LOC100794049 Carbohydrate-binding-like fold protein in Glycine max

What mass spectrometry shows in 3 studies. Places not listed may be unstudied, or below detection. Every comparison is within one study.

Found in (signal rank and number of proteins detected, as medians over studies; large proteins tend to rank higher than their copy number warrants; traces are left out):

• alternative protein food; rank 1600 of 4300 (1 study)
• root; rank 3200 of 5500 (1 study)
• leaf; rank 5000 of 7200 (1 study)